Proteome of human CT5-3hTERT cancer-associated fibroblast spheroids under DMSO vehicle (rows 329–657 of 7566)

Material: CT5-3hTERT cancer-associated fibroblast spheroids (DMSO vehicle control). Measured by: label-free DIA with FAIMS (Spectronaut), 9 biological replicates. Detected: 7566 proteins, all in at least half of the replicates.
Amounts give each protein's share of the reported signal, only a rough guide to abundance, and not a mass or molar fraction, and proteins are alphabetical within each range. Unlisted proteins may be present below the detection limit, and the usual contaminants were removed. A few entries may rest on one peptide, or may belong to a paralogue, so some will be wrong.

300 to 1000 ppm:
ACO2 (Aconitate hydratase, mitochondrial); ACOT1 (Acyl-coenzyme A thioesterase 1); ACOT7 (Cytosolic acyl coenzyme A thioester hydrolase); ACTN4 (Alpha-actinin-4); ACTR1A (Alpha-centractin); AHNAK (Neuroblast differentiation-associated protein AHNAK); AK1 (Adenylate kinase isoenzyme 1); AK3 (GTP:AMP phosphotransferase AK3, mitochondrial); ALDH18A1 (Delta-1-pyrroline-5-carboxylate synthase); ALDOC (Fructose-bisphosphate aldolase C); ANP32A (Acidic leucine-rich nuclear phosphoprotein 32 family member A); ANP32B (Acidic leucine-rich nuclear phosphoprotein 32 family member B); ANXA11 (Annexin A11); ANXA4 (Annexin A4); ANXA7 (Annexin A7); AP2A1 (AP-2 complex subunit alpha-1); AP2M1 (AP-2 complex subunit mu); ARCN1 (Coatomer subunit delta); ARPC2 (Actin-related protein 2/3 complex subunit 2); ARPC3 (Actin-related protein 2/3 complex subunit 3); ASPH (Aspartyl/asparaginyl beta-hydroxylase); ATIC (Bifunctional purine biosynthesis protein ATIC); ATP1B3 (Sodium/potassium-transporting ATPase subunit beta-3); ATP2A2 (Sarcoplasmic/endoplasmic reticulum calcium ATPase 2); ATP5F1E (ATP synthase F(1) complex subunit epsilon, mitochondrial); BUB3 (Mitotic checkpoint protein BUB3); CACNG6 (Voltage-dependent calcium channel gamma-6 subunit); CALD1 (Caldesmon); CAND1 (Cullin-associated NEDD8-dissociated protein 1); CAP1 (Adenylyl cyclase-associated protein 1).
CAPN1 (Calpain-1 catalytic subunit); CAPNS1 (Calpain small subunit 1); CAPZB (F-actin-capping protein subunit beta); CAV1 (Caveolin-1); CAVIN2 (Caveolae-associated protein 2); CAVIN3 (Caveolae-associated protein 3); CCT2 (T-complex protein 1 subunit beta); CCT3 (T-complex protein 1 subunit gamma); CCT5 (T-complex protein 1 subunit epsilon); CCT7 (T-complex protein 1 subunit eta); CHMP1B (Charged multivesicular body protein 1b); CLIC4 (Chloride intracellular channel protein 4); CNN3 (Calponin-3); COL6A2 (Collagen alpha-2(VI) chain); COL6A3 (Collagen alpha-3(VI) chain); COPB1 (Coatomer subunit beta); COPG1 (Coatomer subunit gamma-1); CORO1B (Coronin-1B); CORO1C (Coronin-1C); CTSC (Dipeptidyl peptidase 1); DARS1 (Aspartate--tRNA ligase, cytoplasmic); DDB1 (DNA damage-binding protein 1); DDX1 (ATP-dependent RNA helicase DDX1); DDX3Y (ATP-dependent RNA helicase DDX3Y); DHCR7 (7-dehydrocholesterol reductase); DHRS7 (Dehydrogenase/reductase SDR family member 7); DLD (Dihydrolipoyl dehydrogenase, mitochondrial); DPP7 (Dipeptidyl peptidase 2); DPYSL3 (Dihydropyrimidinase-related protein 3); DSTN (Destrin).
ECH1 (Delta(3,5)-Delta(2,4)-dienoyl-CoA isomerase, mitochondrial); ECHS1 (Enoyl-CoA hydratase, mitochondrial); EDF1 (Endothelial differentiation-related factor 1); EDIL3 (EGF-like repeat and discoidin I-like domain-containing protein 3); EEF1B2 (Elongation factor 1-beta); EIF2S3 (Eukaryotic translation initiation factor 2 subunit 3); EIF3A (Eukaryotic translation initiation factor 3 subunit A); EIF3E (Eukaryotic translation initiation factor 3 subunit E); EIF4A3 (Eukaryotic initiation factor 4A-III); EIF4E (Eukaryotic translation initiation factor 4E); EIF4G1 (Eukaryotic translation initiation factor 4 gamma 1); ELAVL1 (ELAV-like protein 1); EPRS1 (Bifunctional glutamate/proline--tRNA ligase); ERP44 (Endoplasmic reticulum resident protein 44); ESYT1 (Extended synaptotagmin-1); ETFA (Electron transfer flavoprotein subunit alpha, mitochondrial); ETHE1 (Persulfide dioxygenase ETHE1, mitochondrial); FAP (Prolyl endopeptidase FAP); FASN (Fatty acid synthase); FBN1 (Fibrillin-1); FGF2 (Fibroblast growth factor 2); FSCN1 (Fascin); FUBP1 (Far upstream element-binding protein 1); G3BP1 (Ras GTPase-activating protein-binding protein 1); GARS1 (Glycine--tRNA ligase); GBE1 (1,4-alpha-glucan-branching enzyme); GK (Glycerol kinase); GNB1 (Guanine nucleotide-binding protein G(I)/G(S)/G(T) subunit beta-1); GOT1 (Aspartate aminotransferase, cytoplasmic); GPD2 (Glycerol-3-phosphate dehydrogenase, mitochondrial).
GSR (Glutathione reductase, mitochondrial); H1-10 (Histone H1.10); HDGF (Hepatoma-derived growth factor); HDLBP (Vigilin); HLA-A (HLA class I histocompatibility antigen, A alpha chain); HM13 (Signal peptide peptidase); HMGB1 (High mobility group protein B1); HNRNPA1 (Heterogeneous nuclear ribonucleoprotein A1); HNRNPH1 (Heterogeneous nuclear ribonucleoprotein H); HNRNPL (Heterogeneous nuclear ribonucleoprotein L); HNRNPR (Heterogeneous nuclear ribonucleoprotein R); HNRNPUL1 (Heterogeneous nuclear ribonucleoprotein U-like protein 1); HNRNPUL2 (Heterogeneous nuclear ribonucleoprotein U-like protein 2); HSD17B10 (3-hydroxyacyl-CoA dehydrogenase type-2); HSPH1 (Heat shock protein 105 kDa); HYOU1 (Hypoxia up-regulated protein 1); IARS1 (Isoleucine--tRNA ligase, cytoplasmic); IDH3A (Isocitrate dehydrogenase [NAD] subunit alpha, mitochondrial); IFI16 (Gamma-interferon-inducible protein 16); ILF2 (Interleukin enhancer-binding factor 2); IMMT (MICOS complex subunit MIC60); IMPDH2 (Inosine-5'-monophosphate dehydrogenase 2); KHSRP (Far upstream element-binding protein 2); LGALS3 (Galectin-3); LMAN1 (Protein ERGIC-53); LMAN2 (Vesicular integral-membrane protein VIP36); LRP1 (Prolow-density lipoprotein receptor-related protein 1); LRRC59 (Leucine-rich repeat-containing protein 59); LSS (Lanosterol synthase); MAT2A (S-adenosylmethionine synthase isoform type-2).
MATR3 (Matrin-3); MRTO4 (mRNA turnover protein 4 homolog); MTHFD1 (C-1-tetrahydrofolate synthase, cytoplasmic); MTR (Methionine synthase); MYL12B/MYL12A (Myosin regulatory light chain 12B); MYOF (Myoferlin); NARS1 (Asparagine--tRNA ligase, cytoplasmic); NDUFB4 (NADH dehydrogenase [ubiquinone] 1 beta subcomplex subunit 4); NDUFS1 (NADH-ubiquinone oxidoreductase 75 kDa subunit, mitochondrial); NNT (NAD(P) transhydrogenase, mitochondrial); NOP56 (Nucleolar protein 56); NPC1 (NPC intracellular cholesterol transporter 1); NPC2 (NPC intracellular cholesterol transporter 2); NPEPPS (Puromycin-sensitive aminopeptidase); OAT (Ornithine aminotransferase, mitochondrial); OLA1 (Obg-like ATPase 1); PA2G4 (Proliferation-associated protein 2G4); PCBP2 (Poly(rC)-binding protein 2); PCYOX1 (Prenylcysteine oxidase 1); PDHB (Pyruvate dehydrogenase E1 component subunit beta, mitochondrial); PEPD (Xaa-Pro dipeptidase); PFKM (ATP-dependent 6-phosphofructokinase, muscle type); PFKP (ATP-dependent 6-phosphofructokinase, platelet type); PGM1 (Phosphoglucomutase-1); PLS3 (Plastin-3); POR (NADPH--cytochrome P450 reductase); PPP1CA (Serine/threonine-protein phosphatase PP1-alpha catalytic subunit); PRDX4 (Peroxiredoxin-4); PRMT1 (Protein arginine N-methyltransferase 1); PSMA1 (Proteasome subunit alpha type-1).
PSMA2 (Proteasome subunit alpha type-2); PSMA6 (Proteasome subunit alpha type-6); PSMB4 (Proteasome subunit beta type-4); PSMB6 (Proteasome subunit beta type-6); PSMC1 (26S proteasome regulatory subunit 4); PSMC5 (26S proteasome regulatory subunit 8); PSMD4 (26S proteasome non-ATPase regulatory subunit 4); PSME1 (Proteasome activator complex subunit 1); PTGES (Prostaglandin E synthase); RAB14 (Ras-related protein Rab-14); RAB2B (Ras-related protein Rab-2B); RAB8A (Ras-related protein Rab-8A); RABL3 (Rab-like protein 3); RANBP1 (Ran-specific GTPase-activating protein); RCC1 (Regulator of chromosome condensation); RNH1 (Ribonuclease inhibitor); RNPEP (Aminopeptidase B); RPL10 (Large ribosomal subunit protein uL16); RPL12 (Large ribosomal subunit protein uL11); RPL13A (Large ribosomal subunit protein uL13); RPL18A (Large ribosomal subunit protein eL20); RPL21 (Large ribosomal subunit protein eL21); RPL24 (Large ribosomal subunit protein eL24); RPL35 (Large ribosomal subunit protein uL29); RPL36 (Large ribosomal subunit protein eL36); RPL9 (Large ribosomal subunit protein uL6); RPLP0 (Large ribosomal subunit protein uL10); RPN2 (Dolichyl-diphosphooligosaccharide--protein glycosyltransferase subunit 2); RPS11 (Small ribosomal subunit protein uS17); RPS20 (Small ribosomal subunit protein uS10).
RPS28 (Small ribosomal subunit protein eS28); RPS4Y1 (Small ribosomal subunit protein eS4, Y isoform 1); RPS5 (Small ribosomal subunit protein uS7); RTCB (RNA-splicing ligase RtcB homolog); S100A13 (Protein S100-A13); SAR1A (Small COPII coat GTPase SAR1A); SBDS (Ribosome maturation protein SBDS); SCP2 (Sterol carrier protein 2); SDHA (Succinate dehydrogenase [ubiquinone] flavoprotein subunit, mitochondrial); SEC22B (Vesicle-trafficking protein SEC22b); SEC31A (Protein transport protein Sec31A); SEC61A1 (Protein transport protein Sec61 subunit alpha isoform 1); SEC61B (Protein transport protein Sec61 subunit beta); SEPTIN7 (Septin-7); SEPTIN9 (Septin-9); SGSH (N-sulphoglucosamine sulphohydrolase); SLC12A9 (Solute carrier family 12 member 9); SLC25A1 (Tricarboxylate transport protein, mitochondrial); SLC25A11 (Mitochondrial 2-oxoglutarate/malate carrier protein); SNRPA (U1 small nuclear ribonucleoprotein A); SNRPD2 (Small nuclear ribonucleoprotein Sm D2); SNRPE (Small nuclear ribonucleoprotein E); SNX3 (Sorting nexin-3); SPTBN1 (Spectrin beta chain, non-erythrocytic 1); SRI (Sorcin); SRM (Spermidine synthase); SSR1 (Translocon-associated protein subunit alpha); STAT1 (Signal transducer and activator of transcription 1-alpha/beta); STIP1 (Stress-induced-phosphoprotein 1); TAGLN (Transgelin).
TARS1 (Threonine--tRNA ligase 1, cytoplasmic); TGFBI (Transforming growth factor-beta-induced protein ig-h3); TMED10 (Transmembrane emp24 domain-containing protein 10); TMEM43 (Transmembrane protein 43); TMPO (Lamina-associated polypeptide 2, isoforms beta/gamma); TPT1 (Translationally-controlled tumor protein); TRIM28 (Transcription intermediary factor 1-beta); TSPO (Translocator protein); TUBB6 (Tubulin beta-6 chain); TXNDC5 (Thioredoxin domain-containing protein 5); U2SURP (U2 snRNP-associated SURP motif-containing protein); UBA2 (SUMO-activating enzyme subunit 2); UBE2N (Ubiquitin-conjugating enzyme E2 N); UBL5 (Ubiquitin-like protein 5); USP5 (Ubiquitin carboxyl-terminal hydrolase 5); VAPA (Vesicle-associated membrane protein-associated protein A); VDAC3 (Non-selective voltage-gated ion channel VDAC3); VPS35 (Vacuolar protein sorting-associated protein 35); VWA5A (von Willebrand factor A domain-containing protein 5A); YWHAE (14-3-3 protein epsilon).

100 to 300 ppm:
AIFM1 (Apoptosis-inducing factor 1, mitochondrial); ALDH9A1 (4-trimethylaminobutyraldehyde dehydrogenase); AP2A2 (AP-2 complex subunit alpha-2); APEX1 (DNA repair nuclease/redox regulator APEX1); ARHGAP1 (Rho GTPase-activating protein 1); ATP5MK (ATP synthase F(0) complex subunit k, mitochondrial); ATP6V0C (V-type proton ATPase 16 kDa proteolipid subunit c); BLVRA (Biliverdin reductase A); BZW1 (eIF5-mimic protein 2); CAPZA1 (F-actin-capping protein subunit alpha-1); CFL1 (Cofilin-1); CMPK1 (UMP-CMP kinase); CPNE3 (Copine-3); CPOX (Oxygen-dependent coproporphyrinogen-III oxidase, mitochondrial); CPT1A (Carnitine O-palmitoyltransferase 1, liver isoform).
CSE1L (Exportin-2); CYB5R1 (NADH-cytochrome b5 reductase 1); CYCS (Cytochrome c); DEK (Protein DEK); DHX15 (ATP-dependent RNA helicase DHX15); DPP3 (Dipeptidyl peptidase 3); EIF4B (Eukaryotic translation initiation factor 4B); ERGIC1 (Endoplasmic reticulum-Golgi intermediate compartment protein 1); ERO1A (ERO1-like protein alpha); ERP29 (Endoplasmic reticulum resident protein 29); FAM114A1 (Protein NOXP20); FBL (rRNA 2'-O-methyltransferase fibrillarin); FKBP4 (Peptidyl-prolyl cis-trans isomerase FKBP4); FLOT1 (Flotillin-1); GDI1 (Rab GDP dissociation inhibitor alpha).
GGH (Gamma-glutamyl hydrolase); GLS (Glutaminase kidney isoform, mitochondrial); GSTK1 (Glutathione S-transferase kappa 1); GSTM2 (Glutathione S-transferase Mu 2); HADH (Hydroxyacyl-coenzyme A dehydrogenase, mitochondrial); HLA-C (HLA class I histocompatibility antigen, C alpha chain); HLA-F (HLA class I histocompatibility antigen, alpha chain F); HNRNPD (Heterogeneous nuclear ribonucleoprotein D0); HSD17B4 (Peroxisomal multifunctional enzyme type 2); HSPG2 (Basement membrane-specific heparan sulfate proteoglycan core protein); IGF2BP3 (Insulin-like growth factor 2 mRNA-binding protein 3); ILK (Scaffold protein ILK); IVD (Isovaleryl-CoA dehydrogenase, mitochondrial); KIF5B (Kinesin-1 heavy chain); KRAS (GTPase KRas).
LARS1 (Leucine--tRNA ligase, cytoplasmic); LGALS3BP (Galectin-3-binding protein); MAT2B (Methionine adenosyltransferase 2 subunit beta); MOGS (Mannosyl-oligosaccharide glucosidase); MTCH2 (Mitochondrial carrier homolog 2); MTDH (Protein LYRIC); MYO1B (Unconventional myosin-Ib); NDUFA10 (NADH dehydrogenase [ubiquinone] 1 alpha subcomplex subunit 10, mitochondrial); NDUFV1 (NADH dehydrogenase [ubiquinone] flavoprotein 1, mitochondrial); NUDC (Nuclear migration protein nudC); OGDH (2-oxoglutarate dehydrogenase complex component E1); PABPC4 (Polyadenylate-binding protein 4); PCNA (Proliferating cell nuclear antigen); PDLIM7 (PDZ and LIM domain protein 7); PLD3 (5'-3' exonuclease PLD3).
PPIF (Peptidyl-prolyl cis-trans isomerase F, mitochondrial); PRKAR2A (cAMP-dependent protein kinase type II-alpha regulatory subunit); PSMB3 (Proteasome subunit beta type-3); PSMC2 (26S proteasome regulatory subunit 7); PSMC3 (26S proteasome regulatory subunit 6A); PSMC6 (26S proteasome regulatory subunit 10B); PSMD2 (26S proteasome non-ATPase regulatory subunit 2); PSMD3 (26S proteasome non-ATPase regulatory subunit 3); PSMD8 (26S proteasome non-ATPase regulatory subunit 8); PSME2 (Proteasome activator complex subunit 2); RAB10 (Ras-related protein Rab-10); RALY (RNA-binding protein Raly); RARS1 (Arginine--tRNA ligase, cytoplasmic); RFX5 (DNA-binding protein RFX5); RPL19 (Large ribosomal subunit protein eL19).
RPL23A (Large ribosomal subunit protein uL23); RPS21 (Small ribosomal subunit protein eS21); SARNP (SAP domain-containing ribonucleoprotein); SDHB (Succinate dehydrogenase [ubiquinone] iron-sulfur subunit, mitochondrial); SEC23A (Protein transport protein Sec23A); SEC24C (Protein transport protein Sec24C); SEPTIN2 (Septin-2); SERPINB8 (Serpin B8); SNX9 (Sorting nexin-9); SRSF6 (Serine/arginine-rich splicing factor 6); SSB (Lupus La protein); STT3A (Dolichyl-diphosphooligosaccharide--protein glycosyltransferase subunit STT3A); SUCLA2 (Succinate--CoA ligase [ADP-forming] subunit beta, mitochondrial); SURF4 (Surfeit locus protein 4); TFAM (Transcription factor A, mitochondrial).
TOP1 (DNA topoisomerase 1); TPP1 (Tripeptidyl-peptidase 1); TST (Thiosulfate sulfurtransferase); TXNL1 (Thioredoxin-like protein 1); UBE2V1 (Ubiquitin-conjugating enzyme E2 variant 1); VARS1 (Valine--tRNA ligase); WARS1 (Tryptophan--tRNA ligase, cytoplasmic); YARS1 (Tyrosine--tRNA ligase, cytoplasmic); YBX3 (Y-box-binding protein 3).